Title: Rattus norvegicus Mff, Mitochondrial fission factor [Q4KM98]

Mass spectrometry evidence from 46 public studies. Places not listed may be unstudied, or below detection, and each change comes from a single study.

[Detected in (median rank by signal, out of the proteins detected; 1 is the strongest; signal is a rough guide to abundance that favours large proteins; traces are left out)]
  cerebellum molecular layer	rank 780 of 5100 (1 study)
  cerebellar white matter	rank 860 of 4900 (1 study)
  heart	rank 1200 of 4200 (5 studies, 1100 to 2800)
  cardiac fibroblasts	rank 1000 of 2800 (1 study)
  medial amygdala	rank 1300 of 4500 (1 study)
  left ventricle	rank 1500 of 5400 (1 study)
  cerebral cortex	rank 1400 of 3900 (1 study)
  neocortex	rank 1300 of 3300 (1 study)
  right ventricle	rank 1700 of 5300 (1 study)
  heart ventricle	rank 1100 of 2100 (1 study)
  cultured neuronal cells	rank 1900 of 6300 (1 study)
  nucleus accumbens	rank 1900 of 5900 (2 studies, 1700 to 2100)
  trigeminal ganglion	rank 1700 of 4800 (1 study)
  kidney tubules	rank 1900 of 5900 (1 study)
  hippocampus	rank 1800 of 4800 (6 studies, 1200 to 2400)
  NR8383 cells	rank 2000 of 6000 (1 study)
  spinal dorsal horn	rank 1100 of 1700 (1 study)
  right atrium	rank 2000 of 5700 (1 study)
  cardiomyocytes	rank 1600 of 3500 (2 studies, 1200 to 2000)
  brain	rank 1600 of 3600 (4 studies, 1400 to 2800)
  left atrium	rank 2100 of 5600 (1 study)
  heart left ventricle	rank 1700 of 3300 (4 studies, 1200 to 2000)
  cortical neurons	rank 2100 of 4700 (1 study)
  glomerulus	rank 2500 of 6200 (1 study)
  frontal cortex	rank 2800 of 4800 (1 study)
  kidney	rank 3500 of 7300 (3 studies, 3200 to 4400)
  neurointermediate lobe of pituitary	rank 3700 of 7400 (2 studies, 3000 to 4500)
  INS-1 cells	rank 3300 of 5000 (1 study)
  testis	rank 3600 of 5600 (1 study)
  primitive heart tube	rank 4400 of 7100 (1 study)
  INS-1E cells	rank 5400 of 10000 (1 study)
  heart primordium	rank 5000 of 7200 (1 study)

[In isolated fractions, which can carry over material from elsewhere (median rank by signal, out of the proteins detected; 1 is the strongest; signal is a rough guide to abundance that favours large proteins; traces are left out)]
  INS-1E cells, membranes	rank 2600 of 9300 (1 study)

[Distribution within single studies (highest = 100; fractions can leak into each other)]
  left ventricle 100, right ventricle 76, right atrium 58, left atrium 49
  fractions of INS-1E cells: membranes 100, nucleus 41, whole 28, cytoplasm 5

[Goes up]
  membrane-enriched fraction of rat L6 myoblast cell line differentiated into myotubes | 1 day of differentiation vs undifferentiated myoblasts | 1.3× (n=3)
  membrane-enriched fraction of rat L6 myoblast cell line differentiated into myotubes | 3 days of differentiation vs undifferentiated myoblasts | 1.7× (n=3)
  membrane-enriched fraction of rat L6 myoblast cell line differentiated into myotubes | 7-day myotubes vs undifferentiated myoblasts | 2× (n=3)

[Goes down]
  neonatal rat ventricular myocytes in culture | Tbx18 transduction vs GFP transduction | 1.5× (n=5)

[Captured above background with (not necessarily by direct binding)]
  GST-14-3-3 epsilon pull-downs from cortical neuron lysate of embryonic rats | wild-type 14-3-3 pull-down vs K49E mutant 14-3-3 pull-down, both with vehicle | quantified only in WT vehicle (n=3)

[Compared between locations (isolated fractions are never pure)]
  Rattus norvegicus brain | synaptic vesicle fraction vs synaptosome fraction | 8.8× lower (n=3)
  Rattus norvegicus INS-1E cells | cytoplasm vs total lysate | 7.6× lower (n=3)
  Rattus norvegicus INS-1E cells | membrane fraction vs total lysate | 2.9× higher (n=3)
  heart tissue of rats | left atrium vs left ventricle | 2× lower (n=3)

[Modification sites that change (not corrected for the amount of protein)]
  S129 phosphorylation (Q4KM98): differentiated rat L6 myotubes | hyperosmotic stress vs untreated | 2.7× higher (n=3)
  S131 phosphorylation (Q4KM98): differentiated rat L6 myotubes | hyperosmotic stress vs untreated | 3.5× higher (n=3)